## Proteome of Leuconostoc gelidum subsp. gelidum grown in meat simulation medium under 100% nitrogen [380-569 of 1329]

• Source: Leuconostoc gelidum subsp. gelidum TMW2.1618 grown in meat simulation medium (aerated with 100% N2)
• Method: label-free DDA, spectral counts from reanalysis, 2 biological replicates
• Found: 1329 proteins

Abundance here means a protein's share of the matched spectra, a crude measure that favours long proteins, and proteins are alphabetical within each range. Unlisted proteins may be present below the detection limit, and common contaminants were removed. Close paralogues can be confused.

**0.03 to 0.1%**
gene	accession	protein
A0A9Q3XTE1	A0A9Q3XTE1	N-acetyltransferase
ade	A0AB35G196	Adenine deaminase
apt	A0ABM9V232	Adenine phosphoribosyltransferase
aroB	A0AB35G176	3-dehydroquinate synthase
aroC	A0AB35G0Z4	Chorismate synthase
asp3	A0AB35FZ26	Accessory Sec system protein Asp3
atpH	A0A9Q3SV77	ATP synthase subunit delta
C122C_0048	A0ABP2B8N0	D-lactate dehydrogenase
C122C_0191	A0A9Q3XSC2	Exopolyphosphatase
C122C_0255	A0A9Q3SWE9	ABC transporter substrate-binding protein
C122C_0330	A0A9Q3SXQ6	Pseudouridine synthase
C122C_0336	A0A9Q3XSV1	Tautomerase
C122C_0393	A0ABM9V1S5	2-dehydropantoate 2-reductase
C122C_0427	A0ABM9V2H8	PTS system, fructose-specific IIA component / PTS system, fructose-specific IIB component / PTS system, fructose-specific IIC component
C122C_0444	A0ABP2B599	Protein DltD
C122C_0464	A0ABM9V2G9	Phosphate transport ATP-binding protein PstB (TC 3.A.1.7.1)
C122C_0469	A0ABM9V4E6	histidine kinase
C122C_0486	A0ABP2B383	AAA+ ATPase domain-containing protein
C122C_0516	A0A9Q3SZR2	Na+/H+ antiporter
C122C_0538	A0ABM9V1F0	Alanine racemase
C122C_0576	A0A9Q3SWI0	GatB/YqeY domain-containing protein
C122C_0590	A0ABM9V0T9	TPR-repeat-containing protein, putative component of Menaquinone-cytochrome C reductase
C122C_0631	A0A9Q3SWD8	PTS sugar transporter subunit IIB
C122C_0766	A0A9Q3SXX8	Nitrate ABC transporter ATPase
C122C_0859	A0A9Q3SXU5	Alpha/beta hydrolase
C122C_0883	A0A9Q3SXZ6	Probable nitronate monooxygenase
C122C_0884	A0A9Q3SWZ6	Malonyl CoA-acyl carrier protein transacylase
C122C_0933	A0A9Q3SXM9	DnaD domain protein
C122C_0940	A0A9Q3SVX7	BMP family ABC transporter substrate-binding protein
C122C_0941	A0A9Q3SYM0	/ Glutamine transport system permease protein GlnP (TC 3.A.1.3.2)
C122C_0982	A0A9Q3SYB8	Putative gluconeogenesis factor
C122C_1000	A0A9Q3SW16	FIG011178: rRNA methylase
C122C_1065	A0ABP2BAH5	Deoxyribose-specific ABC transporter, ATP-binding protein
C122C_1091	A0A9Q3XTQ6	Uncharacterized protein
C122C_1197	A0A9Q3SX65	tRNA (Adenine(22)-N(1))-methyltransferase TrmK
C122C_1226	A0A9Q3SYN5	Aerobic energy metabolism
C122C_1238	A0A9Q3SZD6	1-acyl-sn-glycerol-3-phosphate acyltransferase
C122C_1249	A0A9Q3T082	UPF0342 protein C122C_1249
C122C_1263	A0ABM9V0Q5	D-3-phosphoglycerate dehydrogenase
C122C_1288	A0A9Q3SYF3	DegV family protein
C122C_1345	A0ABP2BB42	Glycosyltransferase
C122C_1352	A0ABP2BAJ9	Acetolactate synthase, catabolic
C122C_1365	A0ABM9V654	DNA polymerase III subunit delta
C122C_1406	A0A9Q3XSM2	GntR family transcriptional regulator
C122C_1452	A0A9Q3SU42	CBS domain-containing protein
C122C_1462	A0ABM9V6Q2	PTS system, mannose-specific IIC component
C122C_1542	A0A9Q3SVE4	Cell envelope-associated transcriptional attenuator LytR-CpsA-Psr, subfamily F2 (As in PMID19099556)
C122C_1600	A0ABM9V7D5	Zinc ABC transporter, periplasmic-binding protein ZnuA
C122C_1620	A0ABM9V7A9	Iron-sulfur cluster assembly protein SufB
C122C_1634	A0A9Q3SVL5	ABC transporter ATP-binding protein
C122C_1642	A0A9Q3XSZ7	Glutamine ABC transporter, periplasmic glutamine-binding protein (TC 3.A.1.3.2)
C122C_1782	A0ABM9VA29	Oxidoreductase ion channel
C122C_1818	A0ABP2B2A4	Hypoxanthine phosphoribosyltransferase
C122C_1835	A0A9Q3SZY5	ABC transporter substrate-binding protein/permease
C122C_1844	A0A9Q3SZP7	LemA family protein
C122C_2000	A0A9Q3SX78	Dihydrolipoamide acetyltransferase component of pyruvate dehydrogenase complex
cls	A0AB35FY95	Cardiolipin synthase
coaE	A0AB35FXK6	Dephospho-CoA kinase
dltA	A0ABP2B4D5	D-alanine--D-alanyl carrier protein ligase
dnaI	A0A9Q3SVX5	Helicase loader DnaI
dnaX	A0A9Q3SW55	DNA-directed DNA polymerase
era	A0A9Q3XTJ7	GTPase Era
fabH	A0AB35FXZ3	Beta-ketoacyl-[acyl-carrier-protein] synthase III
gatC	A0A9Q3XSA9	Aspartyl/glutamyl-tRNA(Asn/Gln) amidotransferase subunit C
gatD	A0AB35G1G4	Lipid II isoglutaminyl synthase (glutamine-hydrolyzing) subunit GatD
glyQ	A0A9Q3SZU1	Glycine--tRNA ligase alpha subunit
glyS	A0ABM9UZX7	Glycine--tRNA ligase beta subunit
gndA	A0A9Q3SYH7	6-phosphogluconate dehydrogenase, decarboxylating
gpsA	A0ABM9V2T0	Glycerol-3-phosphate dehydrogenase
hrcA	A0A9Q3XSW4	Heat-inducible transcription repressor HrcA
infA	A0A9Q3SXD5	Translation initiation factor IF-1
KII88_00110	A0AB35FWI0	RNA pseudouridylate synthase
KII88_00330	A0AB35FWB1	Uncharacterized protein
KII88_00395	A0AB35FWE0	Transcriptional repressor
KII88_00450	A0AB35FWK6	NmrA family NAD(P)-binding protein
KII88_00475	A0AB35FXA2	Oxidoreductase
KII88_00890	A0AB35FWX8	YlxR family protein
KII88_01045	A0AB35FXN1	adenosylhomocysteine nucleosidase
KII88_01555	A0AB35FXM3	Uncharacterized protein
KII88_01585	A0AB35FXE0	Metaphase chromosome protein 1
KII88_01690	A0AB35FXB5	YqeG family HAD IIIA-type phosphatase
KII88_01755	A0AB35FXD4	Glycosyltransferase family 4 protein
KII88_01885	A0AB35FXQ3	LacI family DNA-binding transcriptional regulator
KII88_01890	A0AB35FXJ3	Hydroxyacid dehydrogenase
KII88_01915	A0AB35FY04	Amino acid ABC transporter ATP-binding protein
KII88_02190	A0AB35FYE9	Ferredoxin--NADP reductase
KII88_02290	A0AB35FXS1	NAD(P)H-binding protein
KII88_03905	A0AB35FYU5	Enterotoxin
KII88_03930	A0AB35FYT8	Type-2 restriction enzyme
KII88_03940	A0AB35FYQ3	Pyridoxal phosphate-dependent aminotransferase
KII88_04000	A0AB35FZ69	Glycerophosphodiester phosphodiesterase
KII88_04215	A0AB35FZ01	Helix-turn-helix domain-containing protein
KII88_04480	A0AB35FYV2	Hydrolase
KII88_04505	A0AB35FZD5	Peptidyl-prolyl cis-trans isomerase
KII88_04695	A0AB35FZ65	Bacteriocin immunity protein
KII88_04925	A0AB35FZD6	Glutamate--cysteine ligase
KII88_05020	A0AB35FZR9	Aldo/keto reductase
KII88_05215	A0AB35FZA3	diacetyl reductase [(S)-acetoin forming]
KII88_06090	A0AB35FZE8	ABC transporter ATP-binding protein
KII88_06150	A0AB35G057	KpsF/GutQ family sugar-phosphate isomerase
KII88_06165	A0AB35FZG1	HAD-IC family P-type ATPase
KII88_06220	A0AB35FZM0	YpmS family protein
KII88_06235	A0AB35G0B5	GTP cyclohydrolase 1 type 2 homolog
KII88_06265	A0AB35G0D2	isochorismate synthase
KII88_06370	A0AB35FZQ7	Zinc-type alcohol dehydrogenase-like protein
KII88_06655	A0AB35FZZ1	ATP-dependent Clp protease ATP-binding subunit
KII88_06810	A0AB35FZU6	Glucose 1-dehydrogenase
KII88_06880	A0AB35G0W8	PDZ domain-containing protein
KII88_06930	A0AB35G0K6	TlyA family RNA methyltransferase
KII88_07140	A0AB35G0J6	Phosphoglycerate dehydrogenase
KII88_07225	A0AB35G0B3	lipoate--protein ligase
KII88_07235	A0AB35G0Q8	Adaptor protein MecA
KII88_07395	A0AB35G095	Isoprenyl transferase
KII88_07465	A0AB35G0I0	Aldo/keto reductase
KII88_07520	A0AB35G0W0	Nitroreductase family protein
KII88_07785	A0AB35G0G2	3-dehydroquinate dehydratase
KII88_07805	A0AB35G178	DNA polymerase III subunit alpha
KII88_07870	A0AB35G119	Threonine synthase
KII88_08345	A0AB35G199	NADP-dependent oxidoreductase
KII88_08630	A0AB35G181	DUF2969 family protein
KII88_08770	A0AB35G1D3	Cyclic-di-AMP receptor
KII88_08820	A0AB35G1F2	Gfo/Idh/MocA family oxidoreductase
KII88_08830	A0AB35G0X4	Response regulator transcription factor
KII88_09170	A0AB35G1K9	DUF2130 domain-containing protein
KIJ07_00945	A0ABS7V1Y9	Glycoside hydrolase family 43 protein
KIJ07_01150	A0ABS7V1L0	YhgE/Pip domain-containing protein
KIJ07_04065	A0ABS7V2I6	Nicotinamide phosphoribosyltransferase
KIJ07_04150	A0ABS7V2L9	DUF4422 domain-containing protein
KIJ07_04370	A0ABS7V2Q1	PTS sugar transporter subunit IIA
KIJ07_04655	A0ABS7V2X4	RepB family plasmid replication initiator protein
KIJ07_04990	A0ABS7V3X1	Histidine phosphatase family protein
KIJ07_06375	A0ABS7V522	Aminopeptidase P family protein
KIJ12_00790	A0A9Q3SU32	Peptidoglycan bridge formation glycyltransferase FemA/FemB family protein
KIJ12_01295	A0A9Q3SWU4	TatD family hydrolase
KIJ12_01460	A0A9Q3XSP4	Glycosyltransferase
KIJ12_05355	A0A9Q3SYV5	ATP-binding protein
KIJ12_05380	A0A9Q3XT54	Multidrug resistance ABC transporter ATP-binding and permease protein
KIJ12_05905	A0A9Q3SZ26	Peptide-binding protein
KIJ12_06055	A0A9Q3SY53	FAD/NAD(P)-binding protein
KIJ12_07760	A0A9Q3SZH3	DegV family protein
KIJ12_08135	A0A9Q3XW02	Putative tRNA (cytidine(34)-2'-O)-methyltransferase
KIJ12_08760	A0A9Q3SZW0	Tyrosine-protein kinase CpsD
KIJ12_08765	A0A9Q3SYL5	Capsular polysaccharide biosynthesis protein CpsC
KIJ12_08770	A0A9Q3SWT8	Tyrosine-protein phosphatase
KIJ12_09050	A0A9Q3XUX4	Insulinase family protein
KIJ12_09245	A0A9Q3SYK5	YbbR-like protein
KIJ12_09380	A0A9Q3T0C1	Maltose epimerase
lepB	A0A9Q3XWA8	Signal peptidase I
lysA	A0AB35FXT9	Diaminopimelate decarboxylase
murB	A0ABP2B5Z9	UDP-N-acetylenolpyruvoylglucosamine reductase
murE	A0A9Q3SX47	UDP-N-acetylmuramyl-tripeptide synthetase
mutL	A0ABP2B6U2	DNA mismatch repair protein MutL
nadE	A0AB35FZU7	NH(3)-dependent NAD(+) synthetase
nnrE	A0AB35FW45	NAD(P)H-hydrate epimerase
nusB	A0AB35G200	Transcription antitermination protein NusB
pepV	A0AB35G0P2	Dipeptidase PepV
prmC	A0AB35G0Z1	Release factor glutamine methyltransferase
pyrR	A0A9Q3SWQ8	Bifunctional protein PyrR
queA	A0AB35FYP1	S-adenosylmethionine:tRNA ribosyltransferase-isomerase
radA	A0A9Q3SWV5	DNA repair protein RadA
recD2	A0A9Q3XUQ9	ATP-dependent RecD2 DNA helicase
recG	A0A9Q3T037	ATP-dependent DNA helicase RecG
recN	A0A9Q3SX44	DNA repair protein RecN
rex	A0AB35G1J7	Redox-sensing transcriptional repressor Rex
rfbB	A0A9Q3T020	dTDP-glucose 4,6-dehydratase
rimM	A0A9Q3T068	Ribosome maturation factor RimM
rnc	A0AB35FYD2	Ribonuclease 3
rplN	A0A9Q3XTV0	Large ribosomal subunit protein uL14
rplQ	A0A9Q3XV13	Large ribosomal subunit protein bL17
rplW	A0A9Q3SWX2	Large ribosomal subunit protein uL23
rpmC	A0A9Q3XSP5	Large ribosomal subunit protein uL29
rpmD	A0A9Q3SWY2	Large ribosomal subunit protein uL30
rpmF	A0A9Q3SXM4	Large ribosomal subunit protein bL32
rpoY	A0A9Q3SXA8	DNA-directed RNA polymerase subunit epsilon
rpsI	A0A9Q3SWA7	Small ribosomal subunit protein uS9
rpsL	A0A9Q3SXB5	Small ribosomal subunit protein uS12
rpsS	A0A9Q3SW90	Small ribosomal subunit protein uS19
rpsU	A0A9Q3SZP9	Small ribosomal subunit protein bS21
rsmA	A0AB35G2R0	Ribosomal RNA small subunit methyltransferase A
ruvB	A0ABM9V2D2	Holliday junction branch migration complex subunit RuvB
sepF	A0A9Q3XUT9	Cell division protein SepF
serC	A0ABM9V0C1	Phosphoserine aminotransferase
tilS	A0AB35G1N2	tRNA(Ile)-lysidine synthase
tmk	A0A9Q3SU05	Thymidylate kinase
tpiA	A0A9Q3SX70	Triosephosphate isomerase
tpx	A0A9Q3XS75	Thiol peroxidase
trmB	A0AB35FWL5	tRNA (guanine-N(7)-)-methyltransferase
udk	A0A9Q3XV46	Uridine kinase
yhbY	A0A9Q3XTK9	FIG004454: RNA binding protein
ylqF	A0A9Q3SX00	Ribosome biogenesis GTPase A